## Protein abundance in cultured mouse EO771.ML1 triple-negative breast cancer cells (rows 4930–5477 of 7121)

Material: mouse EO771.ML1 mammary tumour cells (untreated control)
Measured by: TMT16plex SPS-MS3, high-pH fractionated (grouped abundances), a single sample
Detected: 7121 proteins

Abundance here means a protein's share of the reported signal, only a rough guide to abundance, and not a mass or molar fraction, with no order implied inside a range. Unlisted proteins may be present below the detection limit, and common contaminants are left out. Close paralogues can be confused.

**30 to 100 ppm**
0610010K14Rik RIKEN cDNA 0610010K14 gene
1700017B05Rik Uncharacterized protein C15orf39 homolog
2010204K13Rik CIP7
2700062C07Rik UPF0711 protein C18orf21 homolog
5031439G07Rik RIKEN cDNA 5031439G07 gene
5730455P16Rik RIKEN cDNA 5730455P16 gene
8430427H17Rik Nucleolar protein 4-like
9030617O03Rik D-glutamate cyclase, mitochondrial
Abl1 Tyrosine-protein kinase ABL1
Acap3 ArfGAP with coiled-coil, ankyrin repeat and PH domains 3
Acat2 Acetyl-CoA acetyltransferase, cytosolic
Acot2 Acyl-coenzyme A thioesterase 2, mitochondrial
Actbl2 Beta-actin-like protein 2
Actr5 Actin-related protein 5
Adamts1 Peptidase M12B domain-containing protein
Adat1 tRNA-specific adenosine deaminase 1
Aifm2 Ferroptosis suppressor protein 1
Ajuba LIM domain-containing protein ajuba
Amdhd2 N-acetylglucosamine-6-phosphate deacetylase
Ap5m1 AP-5 complex subunit mu-1
Apc Adenomatosis polyposis coli
Apcdd1 Protein APCDD1
Appbp2 Amyloid protein-binding protein 2
Aptx Aptx protein
Arfrp1 ADP-ribosylation factor-related protein 1
Arl5b ADP-ribosylation factor-like 5B
Asb3 Uncharacterized protein
Atg9a Autophagy-related protein 9
Atpaf1 ATP synthase mitochondrial F1 complex assembly factor 1
Babam2 BRISC and BRCA1-A complex member 2
BC068281 WD repeat and coiled-coil-containing protein
Bnc1 Zinc finger protein basonuclin-1
Bnip3l Uncharacterized protein
Bri3bp BRI3-binding protein
Brwd1 Bromodomain and WD repeat-containing protein 1
C030006K11Rik UPF0598 protein C8orf82 homolog
C1ra Complement C1r-A subcomponent
Cab39l Calcium-binding protein 39-like
Capn15 Calpain-15
Ccdc43 Coiled-coil domain-containing protein 43
Ccdc59 Thyroid transcription factor 1-associated protein 26
Ccs Copper chaperone for superoxide dismutase
Cenpt Centromere protein T
Chchd5 Coiled-coil-helix-coiled-coil-helix domain containing 5
Chd6 Chromodomain-helicase-DNA-binding protein 6
Chpf2 Hexosyltransferase
Cinp Cyclin-dependent kinase 2-interacting protein
Cisd3 Cisd3 protein
Ckap2l Cytoskeleton-associated protein 2-like
Clcn6 Chloride channel protein
Cnot8 CCR4-NOT transcription complex subunit 8
Coq7 NADPH-dependent 3-demethoxyubiquinone 3-hydroxylase, mitochondrial
Cotl1 Cotl1 protein
Cox15 Heme A synthase COX15
Cox7a2l Uncharacterized protein
Crtc3 CREB-regulated transcription coactivator 3
Csf1 Macrophage colony-stimulating factor 1
Cst3 Cystatin domain-containing protein
Ctu1 Cytoplasmic tRNA 2-thiolation protein 1
Cyba Cytochrome b-245 light chain
D8Ertd738e Leydig cell tumor 10 kDa protein homolog
D9Ertd402e T cell activation inhibitor, mitochondrial
Dda1 DET1- and DDB1-associated protein 1
Ddr1 Receptor-like tyrosine kinase
Dhcr7 7-dehydrocholesterol reductase
Dip2a Disco-interacting protein 2 homolog A
Dock4 Dedicator of cytokinesis protein 4
Dr1 Protein Dr1
Dusp11 RNA/RNP complex-1-interacting phosphatase
Dvl3 Segment polarity protein dishevelled homolog DVL-3
Eaf1 ELL-associated factor 1
Eif4e2 Eukaryotic translation initiation factor 4E type 2
Eif4enif1 Eukaryotic translation initiation factor 4E transporter
Ensa Alpha-endosulfine
Epm2aip1 EPM2A-interacting protein 1
Evl Ena-vasodilator stimulated phosphoprotein
F630007L15Rik Envelope protein
Faim Fas apoptotic inhibitory molecule 1
Fam185a Protein FAM185A
Fam32a Protein FAM32A
Fblim1 Filamin-binding LIM protein 1
Fcho1 F-BAR domain only protein 1
Fcsk L-fucose kinase
Fdx1 Fdx1 protein
Fig4 SAC domain-containing protein
Firrm FIGNL1-interacting regulator of recombination and mitosis
Flad1 FAD synthase
Foxp4 Forkhead box protein P4
Fxn Fxn protein
Fzr1 WD_REPEATS_REGION domain-containing protein
Gabarap Gamma-aminobutyric acid receptor associated protein, isoform CRA_c
Gadd45gip1 Large ribosomal subunit protein mL64
Galnt4 Polypeptide N-acetylgalactosaminyltransferase 4
Gas2l3 GAS2-like protein 3
Gdpd1 Lysophospholipase D GDPD1
Ggnbp2 Gametogenetin-binding protein 2
Gimap5 GTPase IMAP family member 5
Gkap1 G kinase-anchoring protein 1
Gla Alpha-galactosidase A
Glce D-glucuronyl C5-epimerase
Glrx Glutaredoxin, isoform CRA_a
Golga7 Golgin subfamily A member 7
Gosr2 Golgi SNAP receptor complex member 2
Gpn2 GPN-loop GTPase 2
Gpsm2 G-protein-signaling modulator 2
Gtpbp8 GTP-binding protein 8
H2afy2 Histone H2A
Hacd3 Very-long-chain (3R)-3-hydroxyacyl-CoA dehydratase 3
Hddc2 5'-deoxynucleotidase HDDC2
Herpud1 Homocysteine-inducible, endoplasmic reticulum stress-inducible, ubiquitin-like domain member 1, isoform CRA_b
Hexa Beta-hexosaminidase
Hmces Abasic site processing protein HMCES
Hnrnph3 Heterogeneous nuclear ribonucleoprotein H3
Hs2st1 Heparan sulfate 2-O-sulfotransferase 1
Hspb1 Heat shock protein beta-1
Hycc1 Hyccin
Ibtk Inhibitor of Bruton tyrosine kinase
Icmt Protein-S-isoprenylcysteine O-methyltransferase
Il4ra Interleukin 4 receptor, alpha
Ino80b Ino80b protein
Irgd Interferon gamma inducible protein 47
Isca2 Iron-sulfur cluster assembly 2 homolog, mitochondrial
Itga3 Integrin alpha-3
Kat8 Histone acetyltransferase KAT8
Kcnn4 Intermediate conductance calcium-activated potassium channel protein 4
Khk Ketohexokinase
Khnyn Protein KHNYN
Klhl25 Kelch-like protein 25
Klhl42 Kelch-like protein 42
Kmt2e Inactive histone-lysine N-methyltransferase 2E
Kyat3 Kynurenine--oxoglutarate transaminase 3
L3mbtl3 Lethal(3)malignant brain tumor-like protein 3
Limk2 LIM domain kinase 2
Lipt1 BPL/LPL catalytic domain-containing protein
Lmf1 Lipase maturation factor 1
Lnx2 Ligand of Numb protein X 2
Loxl3 Lysyl oxidase homolog 3
Lpcat1 Lysophosphatidylcholine acyltransferase 1
Lrp10 CUB domain-containing protein
Lsm11 U7 snRNP-specific Sm-like protein LSM11
Lsm8 U6 snRNA-associated Sm-like protein LSm8
Ltbr Uncharacterized protein
Maip1 m-AAA protease-interacting protein 1, mitochondrial
Mastl Serine/threonine-protein kinase greatwall
Mcrip1 Mapk-regulated corepressor-interacting protein 1
Med19 Mediator of RNA polymerase II transcription subunit 19
Med27 Mediator of RNA polymerase II transcription subunit 27
Med30 Mediator of RNA polymerase II transcription subunit 30
Mfsd1 Lysosomal dipeptide transporter MFSD1
Mfsd10 Major facilitator superfamily domain-containing protein 10
Mgat4b Alpha-1,3-mannosyl-glycoprotein 4-beta-N-acetylglucosaminyltransferase B
Mical2 [F-actin]-monooxygenase MICAL2
Mier3 Mesoderm induction early response protein 3
Mitd1 MIT domain-containing protein 1
Mrpl10 Large ribosomal subunit protein uL10m
Mrpl14 Large ribosomal subunit protein uL14m
Mrpl22 Large ribosomal subunit protein uL22m
Mrpl23 Large ribosomal subunit protein uL23m
Mrpl32 Large ribosomal subunit protein bL32m
Mrpl43 Mitochondrial ribosomal protein L43
Mtfp1 Uncharacterized protein
Mtrf1 Peptide chain release factor 1, mitochondrial
Naa38 N-alpha-acetyltransferase 38, NatC auxiliary subunit
Nabp2 SOSS complex subunit B1
Ndufb8 NADH dehydrogenase [ubiquinone] 1 beta subcomplex subunit 8, mitochondrial
Ndufs5 NADH dehydrogenase [ubiquinone] iron-sulfur protein 5
Nectin3 Nectin-3
Ngrn Neugrin
Ninj1 Ninjurin 1
Nipsnap1 Protein NipSnap homolog 1
Nkap NF-kappa-B-activating protein
Nptxr Uncharacterized protein
Nr2c1 Nuclear receptor subfamily 2 group C member 1
Nr5a1 Steroidogenic factor 1
Nras Uncharacterized protein
Nsun6 tRNA (cytosine(72)-C(5))-methyltransferase NSUN6
Nubpl Iron-sulfur cluster transfer protein NUBPL
Nucb2 Nucleobindin-2
Nudt3 Diphosphoinositol polyphosphate phosphohydrolase 1
OTTMUSPWKG00059395 Schlafen family member 10 homologue, isoform 2
P3h3 Prolyl 3-hydroxylase 3
Pask PAS domain containing serine/threonine kinase
Pdf Peptide deformylase, mitochondrial
Pfdn4 Prefoldin subunit 4
Pfkfb2 6-phosphofructo-2-kinase/fructose-2,6-bisphosphatase 2
Pigg Phosphatidylinositol glycan anchor biosynthesis, class G
Pigs Uncharacterized protein
Pih1d1 PIH1 domain-containing protein 1
Pip4k2a PIPK domain-containing protein
Plbd2 Putative phospholipase B-like 2
Plekhf2 Pleckstrin homology domain-containing family F member 2
Plp2 Proteolipid protein 2
Polr2j DNA-directed RNA polymerase II subunit RPB11
Ppm1m Protein phosphatase 2C eta-2
Ppp1r13l Uncharacterized protein
Prkra Interferon-inducible double-stranded RNA-dependent protein kinase activator A
Prkrip1 PRKR-interacting protein 1
Prmt6 Protein arginine N-methyltransferase 6
Prr12 Proline-rich protein 12
Prrx1 Paired mesoderm homeobox protein 1
Ptdss1 Phosphatidylserine synthase 1
Ptges Uncharacterized protein
Pusl1 tRNA pseudouridine synthase-like 1
Pvr Poliovirus receptor
Pyroxd1 Pyridine nucleotide-disulfide oxidoreductase domain-containing protein 1
R3hdm4 C030046I01Rik protein
Rab20 RAB20, member RAS oncogene family
Rab35 RAB35, member RAS oncogene family
Rab3ip RAB3A interacting protein, isoform CRA_b
Rabl3 Rab-like protein 3
Rad17 Cell cycle checkpoint protein RAD17
Rbks Ribokinase
Rcbtb1 RCC1 and BTB domain-containing protein 1
Rcbtb2 RCC1 and BTB domain-containing protein 2
Reep3 Receptor expression-enhancing protein 3
Rest RE1-silencing transcription factor
Rhoc Rho-related GTP-binding protein RhoC
Rhox2d Reproductive homeobox 2D
Rilpl2 RILP-like protein 2
Ring1 E3 ubiquitin-protein ligase RING1
Riox1 Ribosomal oxygenase 1
Rmc1 Regulator of MON1-CCZ1 complex
Rmnd5a E3 ubiquitin-protein ligase RMND5A
Rnaseh1 Ribonuclease H1
Rnf31 Putative Ariadne-like ubiquitin ligase PAUL
Rpe Ribulose-phosphate 3-epimerase
Rps26 40S ribosomal protein S26
Sac3d1 SAC3 domain containing 1, isoform CRA_c
Sapcd2 Suppressor APC domain-containing protein 2
Scarb2 Lysosome membrane protein 2
Sec11a Signal peptidase complex catalytic subunit SEC11
Secisbp2l SECIS binding protein 2-like
Selenos Selenoprotein S
Septin8 Septin-8
Setd6 N-lysine methyltransferase SETD6
Sf3b5 Splicing factor 3B subunit 5
Sgo1 Shugoshin 1
Sh2b1 SH2B adapter protein 1
Sik2 Serine/threonine-protein kinase SIK2
Sirt7 NAD-dependent protein deacetylase sirtuin-7
Slc20a1 Sodium-dependent phosphate transporter 1
Slc25a22 Mitochondrial glutamate carrier 1
Slc30a4 Probable proton-coupled zinc antiporter SLC30A4
Slc35a4 Probable UDP-sugar transporter protein SLC35A4
Slc35c1 GDP-fucose transporter 1
Slc4a2 Anion exchange protein
Slc6a9 Sodium- and chloride-dependent glycine transporter 1
Smyd5 Protein-lysine N-trimethyltransferase SMYD5
Snrpg Small nuclear ribonucleoprotein G
Snx14 Sorting nexin-14
Spc24 Kinetochore protein Spc24
Spice1 Spindle and centriole-associated protein 1
Spin1 Uncharacterized protein
Ssr4 Signal sequence receptor, delta
Stk39 STE20/SPS1-related proline-alanine-rich protein kinase
Stx2 Syntaxin-2
Stx6 t-SNARE coiled-coil homology domain-containing protein
Sufu Suppressor of fused homolog
Supt3 Transcription initiation protein SPT3 homolog
Suv39h2 Histone-lysine N-methyltransferase SUV39H2
Swi5 DNA repair protein SWI5 homolog
Synpo Synaptopodin
Syvn1 E3 ubiquitin-protein ligase synoviolin
Tab2 TGF-beta-activated kinase 1 and MAP3K7-binding protein 2
Taf15 TAF15 RNA polymerase II, TATA box binding protein (TBP)-associated factor
Taf1b TATA box-binding protein-associated factor RNA polymerase I subunit B
Tdg G/T mismatch-specific thymine DNA glycosylase
Tgfbr2 TGF-beta receptor type-2
Thap4 Peroxynitrite isomerase THAP4
Timm17a Mitochondrial import inner membrane translocase subunit TIM17
Tmcc1 Transmembrane and coiled-coil domains protein 1
Tmem109 Transmembrane protein 109
Tmem115 Transmembrane protein 115
Tmem97 Sigma intracellular receptor 2
Tmub1 Transmembrane and ubiquitin-like domain-containing protein 1
Tnfrsf10b Tumor necrosis factor receptor superfamily member 10B
Tor1b Torsin-1B
Tpmt Thiopurine S-methyltransferase
Tprg1l Tumor protein p63-regulated gene 1-like protein
Trmu Mitochondrial tRNA-specific 2-thiouridylase 1
Tsc22d1 TSC22 domain family protein 1
Ttpal Alpha-tocopherol transfer protein-like
Tubal3 Tubulin alpha chain-like 3
Tubgcp5 Gamma-tubulin complex component 5
Txlng Gamma-taxilin
Ube2d2a E2 ubiquitin-conjugating enzyme
Uimc1 BRCA1-A complex subunit RAP80
Unk RING finger protein unkempt homolog
Usp40 Ubiquitin carboxyl-terminal hydrolase 40
Vamp8 Vesicle-associated membrane protein 8
Vasn Vasorin
Vma22 Vacuolar ATPase assembly protein VMA22
Vps33a Vacuolar protein sorting-associated protein 33A
Vps51 Vacuolar protein sorting-associated protein 51 homolog
Wipf1 WAS/WASL-interacting protein family member 1
Xpc DNA repair protein complementing XP-C cells homolog
Xpnpep3 Xaa-Pro aminopeptidase 3
Xrcc4 DNA repair protein XRCC4
Xrcc6 X-ray repair cross-complementing protein 6
Yrdc Threonylcarbamoyl-AMP synthase
Ythdc1 YTH domain-containing protein 1
Zbtb7a Zinc finger and BTB domain-containing protein 7A
Zdhhc5 Palmitoyltransferase ZDHHC5
Zfp407 MCG1556, isoform CRA_b
Zfp644 Zinc finger protein 644
Znf131 Zinc finger protein 131
Znf277 Zinc finger protein 277
Znf512b Zinc finger protein 512B
Znhit2 Zinc finger, HIT domain containing 2
Zscan26 Zinc finger and SCAN domain-containing protein 26

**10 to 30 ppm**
0610012G03Rik RIKEN cDNA 0610012G03 gene
Aamdc Mth938 domain-containing protein
Abhd11 sn-1-specific diacylglycerol lipase ABHD11
Abi2 Abl interactor 2
Acad11 Acyl-CoA dehydrogenase family member 11
Acvr1 Activin receptor type-1
Adipor1 Adiponectin receptor 1, isoform CRA_b
Agap2 Arf-GAP with GTPase, ANK repeat and PH domain-containing protein 2
Agfg1 Arf-GAP domain and FG repeat-containing protein 1
Akirin2 Akirin-2
Akr7a2 Aflatoxin B1 aldehyde reductase member 2
Akt1 RAC-alpha serine/threonine-protein kinase
Akt1s1 Proline-rich AKT1 substrate 1
Alg1 Chitobiosyldiphosphodolichol beta-mannosyltransferase
Alg9 Alpha-1,2-mannosyltransferase ALG9
Ammecr1l AMMECR1-like protein
Ap1g2 AP-1 complex subunit gamma-like 2
Apaf1 Apoptotic protease-activating factor 1
Apoo MICOS complex subunit Mic26
Arap3 Arf-GAP with Rho-GAP domain, ANK repeat and PH domain-containing protein 3
Arid5b AT-rich interactive domain-containing protein 5B
Arl6ip4 ADP-ribosylation factor-like protein 6-interacting protein 4
Arl8a ADP-ribosylation factor-like protein 8A
Arpc1a Actin-related protein 2/3 complex subunit 1A
Atg101 Autophagy-related protein 101
Atp5d ATP synthase, H+ transporting, mitochondrial F1 complex, delta subunit, isoform CRA_c
Atpsckmt ATP synthase subunit C lysine N-methyltransferase
Atxn1 Ataxin-1
Atxn3 Ataxin-3
AU040320 Expressed sequence AU040320
Bahd1 Bromo adjacent homology domain-containing 1 protein
Bcl7b B-cell CLL/lymphoma 7 protein family member B
Brd3 Bromodomain-containing protein 3
Bst2 Bone marrow stromal antigen 2
Capn7 Calpain-7
Cbfa2t2 Protein CBFA2T2
Ccdc174 Coiled-coil domain-containing protein 174
Ccdc50 Coiled-coil domain-containing protein 50
Ccdc75 G patch domain-containing protein 11
Ccna2 Cyclin-A2
Ccp110 Centriolar coiled-coil protein of 110 kDa
Cd2bp2 MKIAA1178 protein
Cdc20 Cell division cycle protein 20 homolog
Cdca7l Cell division cycle-associated 7-like protein
Cdk2ap1 Cyclin-dependent kinase 2-associated protein 1
Cdkn1b Cyclin-dependent kinase inhibitor 1B
Cdkn2c ANK_REP_REGION domain-containing protein
Cenph Centromere protein H
Cenpv Centromere protein V
Cetn2 Centrin-2
Chac2 Putative glutathione-specific gamma-glutamylcyclotransferase 2
Chfr Uncharacterized protein
Chmp1b1 Charged multivesicular body protein 1B1
Chmp6 Chromatin modifying protein 6
Ciz1 CDKN1A interacting zinc finger protein 1, isoform CRA_d
Commd1 COMM domain containing 1
Coq3 Ubiquinone biosynthesis O-methyltransferase, mitochondrial
Coq6 Ubiquinone biosynthesis monooxygenase COQ6, mitochondrial
Cpsf4 Cleavage and polyadenylation-specificity factor subunit 4
Ctbs Chitobiase, di-N-acetyl-, isoform CRA_a
Dcaf12 DDB1- and CUL4-associated factor 12
Dctn6 Dynactin subunit 6
Dcun1d5 DCN1-like protein 5
Dennd1b DENN domain-containing protein 1B
Derl1 Derlin
Dgat1 Diacylglycerol O-acyltransferase 1
Dhrs9 Dehydrogenase/reductase (SDR family) member 9
Dhx40 Probable ATP-dependent RNA helicase DHX40
Dip2c Disco-interacting protein 2 homolog C
Dmd Dystrophin Dp71d(Delta71,73-74)
Dnase2a Deoxyribonuclease II alpha
Dpcd Protein DPCD
Dpf2 Zinc finger protein ubi-d4
Dph2 2-(3-amino-3-carboxypropyl)histidine synthase subunit 2
Dtwd1 tRNA-uridine aminocarboxypropyltransferase 1
Dusp4 Dual specificity protein phosphatase 4
Dusp7 Dual specificity protein phosphatase 7
Ehbp1 EH domain-binding protein 1
Eogt EGF domain-specific O-linked N-acetylglucosamine transferase
Epc1 Enhancer of polycomb homolog 1
Ercc1 DNA excision repair protein ERCC-1
F2r Proteinase-activated receptor 1
F3 Tissue factor
Fam20b Glycosaminoglycan xylosylkinase
Fbxo31 F-box only protein 31
Fbxo5 F-box only protein 5
Fbxw8 F-box/WD repeat-containing protein 8
Fem1aa Protein fem-1 homolog A-A
Foxp1 Forkhead box protein P1
Gabpb1 ANK_REP_REGION domain-containing protein
Gemin8 Gem-associated protein 8
Ginm1 Glycoprotein integral membrane protein 1
Glmp Glycosylated lysosomal membrane protein
Gnao1 Guanine nucleotide-binding protein G(o) subunit alpha
Gng10 Guanine nucleotide-binding protein G(I)/G(S)/G(O) subunit gamma-10
Gtpbp3 tRNA modification GTPase GTPBP3, mitochondrial
Hax1 HCLS1-associated protein X-1
Hcfc2 Host cell factor 2
Hist3h2a Histone H2A
Hmg20a High mobility group protein 20A
Hmg20b High mobility group 20 B, isoform CRA_a
Hsdl2 Hydroxysteroid dehydrogenase-like protein 2
Iah1 Isoamyl acetate-hydrolyzing esterase 1 homolog
Ift140 Intraflagellar transport protein 140 homolog
Imp3 U3 small nucleolar ribonucleoprotein protein IMP3
Ing2 Inhibitor of growth protein 2
Inpp5f Phosphatidylinositide phosphatase SAC2
Irf2 Interferon regulatory factor
Jun Jun protein
Kansl2 KAT8 regulatory NSL complex subunit 2
Kbtbd4 Kelch repeat and BTB domain-containing protein 4
Kdelr2 ER lumen protein-retaining receptor 2
Klc4 Kinesin light chain 4
Klhl7 Kelch-like 7 (Drosophila), isoform CRA_c
Lats1 Serine/threonine-protein kinase LATS1
Ldlrap1 Low density lipoprotein receptor adapter protein 1
Loh12cr1 BLOC-1-related complex subunit 5
Lsm7 U6 snRNA-associated Sm-like protein LSm7
Lztr1 Uncharacterized protein
Mad2l1bp MAD2L1-binding protein
Man2b2 Epididymis-specific alpha-mannosidase
Manba Beta-mannosidase
Map2k7 Dual specificity mitogen-activated protein kinase kinase 7
Mapkap1 Target of rapamycin complex 2 subunit MAPKAP1
Marchf6 E3 ubiquitin-protein ligase MARCHF6
Med13l Mediator of RNA polymerase II transcription subunit 13
Med4 Mediator of RNA polymerase II transcription subunit 4
Mettl14 N(6)-adenosine-methyltransferase non-catalytic subunit METTL14
Mettl6 tRNA N(3)-cytidine methyltransferase METTL6
Mfn2 Mitofusin-2
Mindy2 Ubiquitin carboxyl-terminal hydrolase MINDY-2
Mlf2 Uncharacterized protein
Mllt1 Leukemia associated gene protein
Mmgt1 ER membrane protein complex subunit 5
Mrpl54 Large ribosomal subunit protein mL54
Mtfmt Uncharacterized protein
Mthfd2l Bifunctional methylenetetrahydrofolate dehydrogenase/cyclohydrolase 2, mitochondrial
Ndufb7 NADH dehydrogenase [ubiquinone] 1 beta subcomplex subunit 7
Ndufb9 NADH dehydrogenase [ubiquinone] 1 beta subcomplex subunit 9
Nfil3 Nuclear factor interleukin-3-regulated protein
Nfkbib Nfkbib protein
Nfu1 NFU1 iron-sulfur cluster scaffold homolog, mitochondrial
Ntmt1 N-terminal Xaa-Pro-Lys N-methyltransferase 1
Nudt16l1 Tudor-interacting repair regulator protein
Numbl Numb-like protein
Odc1 Ornithine decarboxylase
Oma1 Metalloendopeptidase OMA1, mitochondrial
Oxsm 3-oxoacyl-[acyl-carrier-protein] synthase, mitochondrial
Pacsin3 Protein kinase C and casein kinase substrate in neurons 3, isoform CRA_a
Papolg Poly(A) polymerase gamma
Pbx3 Pre-B-cell leukemia transcription factor 3
Pcgf5 Polycomb group RING finger protein 5
Pcmtd2 Protein-L-isoaspartate O-methyltransferase domain-containing protein 2
Pdcd4 Programmed cell death protein 4
Pdcl Phosducin domain-containing protein
Pea15 Astrocytic phosphoprotein PEA-15
Pex6 MKIAA4177 protein
Phrf1 PHD and RING finger domain-containing protein 1
Pigu Phosphatidylinositol glycan anchor biosynthesis class U protein
Pik3cb Phosphatidylinositol 4,5-bisphosphate 3-kinase catalytic subunit beta isoform
Pja2 E3 ubiquitin-protein ligase Praja-2
Plekhm2 Pleckstrin homology domain-containing family M member 2
Pmm1 Phosphomannomutase 1
Pno1 RNA-binding protein PNO1
Ppm1d PPM-type phosphatase domain-containing protein
Ppp1cc Serine/threonine-protein phosphatase PP1-gamma catalytic subunit
Ppp2r3a 3222402P14Rik protein
Praf2 PRA1 family protein 2
Proser1 Proline and serine-rich protein 1
Prr3 Proline-rich protein 3
Psen1 Presenilin
Rabepk Rab9 effector protein with kelch motifs
Raet1d Retinoic acid early-inducible protein 1-delta
Rangrf Ran guanine nucleotide release factor
Rbm42 RNA-binding protein 42
Rbsn Rabenosyn-5
Rdh14 Retinol dehydrogenase 14 (All-trans and 9-cis)
Rell1 RELT-like protein 1
Rfk Riboflavin kinase
Rfxap Regulatory factor X-associated protein, isoform CRA_a
Rgl1 Ral guanine nucleotide dissociation stimulator-like 1
Rpap2 Putative RNA polymerase II subunit B1 CTD phosphatase Rpap2
Rrp15 RRP15-like protein
S100a4 Protein S100-A4
Sh3bp5 SH3 domain-binding protein 5
Sirt6 NAD-dependent protein deacylase sirtuin-6
Six4 Homeobox protein SIX4
Slc11a2 Natural resistance-associated macrophage protein 2
Slc20a2 Sodium-dependent phosphate transporter 2
Slc22a4 Solute carrier family 22 member 4
Slc29a1 Uncharacterized protein
Slc30a5 Zinc transporter 5
Slc6a8 Transporter
Smg9 Nonsense-mediated mRNA decay factor SMG9
Sms Spermine synthase
Snip1 Smad nuclear-interacting protein 1
Snupn Snurportin-1
Snx30 Sorting nexin-30
Sphk1 Sphingosine kinase
Spry2 Sprouty homolog 2 (Drosophila)
Spta1 Spectrin alpha chain, erythrocytic 1
Ssh2 Protein phosphatase Slingshot homolog 2
Stard7 START domain containing 7
Stk25 Serine/threonine-protein kinase 25
Stx3 Syntaxin-3
Taf2 TAF2 RNA polymerase II, TATA box binding protein (TBP)-associated factor
Taf8 Transcription initiation factor TFIID subunit 8
Tex30 Testis-expressed protein 30
Tfe3 Transcription factor E3
Tfpi Tissue factor pathway inhibitor
Timm8b Mitochondrial import inner membrane translocase subunit Tim8 B
Tmed7 Transmembrane p24-trafficking protein 7
Tmem192 Transmembrane protein 192
Tmem9 Proton-transporting V-type ATPase complex assembly regulator TMEM9
Trabd TraB domain-containing protein
Traf1 TNF receptor-associated factor 1
Trafd1 TRAF-type zinc finger domain-containing protein 1
Trappc3 Trafficking protein particle complex subunit
Trappc5 Trafficking protein particle complex subunit 5
Trmt11 tRNA (guanine(10)-N(2))-methyltransferase TRMT11
Tsr3 18S rRNA aminocarboxypropyltransferase
Ttll4 Tubulin monoglutamylase TTLL4
Tubb3 Tubulin beta-3 chain
Tube1 Tubulin epsilon chain
Ube2e1 Ubiquitin-conjugating enzyme E2 E1
Ube3d E3 ubiquitin-protein ligase E3D
Unc119 Unc-119 homolog (C. elegans), isoform CRA_a
Uqcrh Cytochrome b-c1 complex subunit 6, mitochondrial
Vps37c Vacuolar protein sorting-associated protein 37C
Vrk3 Protein kinase domain-containing protein
Wwox WW domain-containing oxidoreductase
Wwtr1 WW domain-containing transcription regulator protein 1
Yes1 Tyrosine-protein kinase
Yif1a Protein YIF1A
Yipf5 Protein YIPF5
Zdhhc13 Palmitoyltransferase ZDHHC13
Zfand5 AN1-type zinc finger protein 5
Znf532 Zinc finger protein 532